== Protein abundance in human Caki-1 renal cell carcinoma cells (rows 1–420 of 3360) ==

Caki-1 is a widely used human clear cell renal cell carcinoma line derived from a skin metastasis. Untreated cells were grown to near-confluence, lysed in urea buffer and digested with trypsin, and the whole-cell lysate was analysed by label-free mass spectrometry. The lysate was collected alongside a phosphotyrosine profiling study used to rank active kinases for selecting drug combinations.

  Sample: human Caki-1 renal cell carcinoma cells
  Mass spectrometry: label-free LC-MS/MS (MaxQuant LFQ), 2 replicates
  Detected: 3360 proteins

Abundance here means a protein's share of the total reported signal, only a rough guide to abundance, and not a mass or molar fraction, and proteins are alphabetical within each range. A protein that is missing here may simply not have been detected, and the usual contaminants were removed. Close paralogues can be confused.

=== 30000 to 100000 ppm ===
  ACTB/POTEKP
  VIM/PRPH/KRT78

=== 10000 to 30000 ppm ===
  AHNAK/NRIP1
  EEF1A1/EEF1A1P5
  ENO1
  GAPDH
  HSP90AA1/HSP90AA2P/HSP90AA5P/…
  HSP90AB1/HSP90AB3P
  HSPA8
  LDHA/LDHAL6A/LDHC
  PKM
  TUBA1B/TUBA4B
  TUBB4B

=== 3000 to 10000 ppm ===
  ACTA1/ACTC1/ACTG2/…
  ACTN4/ACTN3
  ALDOA/ALDOB
  ANXA2/ANXA2P2
  CALR
  CFL1
  CLTC
  EEF2
  EIF4A1
  FASN
  FLNA
  H2AC14/H2AC12/H2AJ/…
  H2BC5
  H4C1
  HNRNPA1/HNRNPA1L2
  HNRNPA2B1
  HNRNPK
  HSPD1
  KRT8/KRT6C
  LDHB
  LMNA
  MSN
  MYH9/ACIN1/MYH4/…
  NCL
  NME2/NME2P1
  NPM1
  P4HB
  PFN1
  PGAM1/PGAM2/PGAM4
  PGK1/PGK2
  PLEC
  PPIA/PPIAL4F/PPIAL4C/…
  PRDX1
  TPI1
  TPM3
  UCHL1
  YWHAZ

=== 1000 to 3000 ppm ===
  ACLY
  ACTR3/ACTR3B/ACTR3C
  AHCY
  AKR1B1
  ANXA5
  ATP5F1A
  ATP5F1B
  CACYBP
  CALM3/CALM2/CALM1/…
  CANX
  CAP1
  CAPG
  CCT2
  CCT3
  CCT4
  CCT5
  CCT6A
  CCT7
  CCT8
  CLIC1
  CSE1L
  CTSD
  DDX5
  DHX9
  DYNC1H1
  EEF1D
  EEF1G
  EIF4G1
  EIF5A/EIF5AL1
  EPRS1
  EZR
  FABP5/FABP5P3
  FLNB
  FSCN1
  GDI2
  GLS
  GLUD1/GLUD2
  GPI
  GSTP1
  HMGB1/HMGB1P1
  HNRNPA3
  HNRNPC
  HNRNPD
  HNRNPF
  HNRNPH1
  HNRNPL
  HNRNPM
  HNRNPU
  HSP90B1/HSP90B2P
  HSPA1B/HSPA1A
  HSPA4
  HSPA5
  HSPA9
  HSPE1
  ILF3
  IQGAP1
  KHSRP
  KPNB1
  KRT18/KRT35
  LGALS1
  LRPPRC
  MYL6
  MYOF
  NAP1L1
  NONO
  PA2G4
  PABPC1/PABPC3/PABPC1L
  PAICS
  PCBP1/PCBP4
  PDIA3
  PDIA4
  PPA1
  PPIB
  PRDX6
  PRKDC
  PSMD2
  PTBP1
  PTGES3
  RACK1
  RAN
  RPL10A
  RPL12
  RPL13
  RPL17
  RPL18
  RPL27
  RPL3/RPL3L
  RPL4
  RPL5
  RPL6
  RPL7
  RPL7A
  RPL8
  RPLP0/RPLP0P6
  RPLP2
  RPS12
  RPS18
  RPS2
  RPS27A/UBA52/UBB/…
  RPS3
  RPS3A
  RPS4X/RPS4Y2
  RPS8
  RPS9
  RPSA
  SFPQ
  SLC25A5/SLC25A31
  SLC3A2
  SND1
  SPTAN1
  SPTBN1
  STIP1
  SYNCRIP
  TCP1
  TKT
  TLN1
  TMSB10
  TMSB4X
  TPT1/TPT1P8
  TRIM28
  TUBA1C
  TUBB/TUBB8B
  TUBB8
  VCL
  VCP
  VDAC1
  WDR1
  XRCC5
  XRCC6
  YWHAE

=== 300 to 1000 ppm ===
  AARS1
  ACAD9
  ACTN1/ACTN2
  ACTR2
  ADH5
  ALYREF
  ANXA1
  ANXA6
  ARF1/ARF3
  ARHGDIA
  ARPC1B
  ARPC2
  ATIC
  ATP1A1/ATP1A3/ATP1A2/…
  BASP1
  BSG
  CAD
  CALU
  CAND1/CAND2
  CAPN2
  CAPZA1
  CAPZB
  CAV1/CAV3
  CAVIN1
  CBX3
  CD44
  CDC37
  CDK1/CDK3/CDK15/…
  CDV3
  CKAP4
  CLIC4
  CNDP2
  COPA
  COPB1
  COPB2
  CORO1C/CORO6
  COTL1
  CS
  CSDE1
  CTTN
  DDB1
  DDX1
  DDX21
  DDX39A
  DDX3X/DDX3Y/DDX4
  DPYSL3/DPYS
  EEF1B2
  EFTUD2
  EHD1
  EIF2S1
  EIF2S3/EIF2S3B
  EIF3A
  EIF3B
  EIF3C/EIF3CL
  EIF3I
  EIF5B
  EIF6
  ELAVL1/ELAVL2/ELAVL4
  EPS8L2
  FBL
  FH
  FKBP4
  FN1
  FUS
  G3BP1
  G6PD
  GANAB
  GARS1
  GART
  GFPT1
  GMPS
  GOT2
  GSPT1/GSPT2
  GSTO1
  H1-2/H1-6/H1-1
  H2BC17
  H3C15
  HADHA
  HDGF/HDGFL3
  HDLBP
  HINT1
  HNRNPA0
  HNRNPAB
  HSPH1
  IGF2BP1/STXBP2/CDSN
  ILF2
  IMPDH2
  IPO5
  IPO7
  ITGB1
  KARS1
  KIF5B
  KPNA2
  LAMC1
  LASP1
  LIMA1
  LMNB1
  LRRC59
  MACROH2A1
  MAPRE1
  MAT2A/MAT1A
  MATR3
  MDH1
  MDH2
  METAP2
  MIF
  MTHFD1
  MTPN
  MVP
  MYL12A/MYL12B
  NACA/NACA4P
  NPEPPS/NPEPPSL1
  NUDC
  NUTF2
  PAK2
  PARK7
  PARP1
  PCBP2/PCBP3
  PCNA
  PDIA6
  PEBP1
  PFKP
  PGD
  PHB1
  PHB2
  PLS3
  PPME1
  PPP1CA
  PPP2CA
  PPP2R1A
  PRDX3
  PRKCSH
  PRMT1
  PRPF19
  PRPS2
  PSAP
  PSAT1
  PSMA1
  PSMA5
  PSMA6
  PSMA7/PSMA8
  PSMD1
  PSMD11
  PSMD13
  PSME1
  PTMA
  RAB7A
  RANBP1
  RARS1
  RBBP4
  RBBP7
  RBMX/RBMXL1/RBMXL2/…
  RCC2
  RCN1
  RHOA
  RNH1
  RPL10/RPL10L
  RPL11
  RPL13A/RPL13AP3
  RPL14
  RPL15
  RPL18A
  RPL21
  RPL23
  RPL23A
  RPL24
  RPL26L1
  RPL27A
  RPL30
  RPL32
  RPL35
  RPL36
  RPL38
  RPL9
  RPN1
  RPS11
  RPS13
  RPS14
  RPS15A
  RPS16
  RPS19
  RPS20
  RPS21
  RPS25
  RPS26/RPS26P11
  RPS28
  RPS5
  RPS6
  RPS7
  RTN4
  RUVBL1
  RUVBL2
  S100A10
  S100A11
  SEC13
  SEPTIN2
  SEPTIN7/SEPTIN14
  SEPTIN9
  SERBP1
  SERPINH1
  SET
  SF3B1
  SF3B2
  SF3B3
  SHMT2
  SLC25A3
  SNRNP200
  SOD1
  SQSTM1
  SRSF1
  ST13/ST13P5/ST13P4
  STAT1/STAT4
  STMN1
  STRAP
  TAGLN2
  TALDO1
  TARS1
  TBCA
  TFRC
  TGM2/TGM5
  THBS1
  TMPO
  TPM1
  TPM4
  TUBB2A
  TUBB6
  TUFM
  TXN
  TXNDC5
  TXNRD1
  UBA1
  UBE2N/UBE2NL
  VARS1
  VDAC2
  YARS1
  YBX1
  YBX3/YBX2
  YWHAB
  YWHAQ
  ZYX

The top of the list is made up of cytoskeletal proteins, chaperones and glycolytic enzymes such as GAPDH, pyruvate kinase, enolase and lactate dehydrogenase A, as expected for a cultured carcinoma line. Vimentin ranks second, which fits the mesenchymal-like character of renal carcinoma cells, while the epithelial keratin 8 is also detected.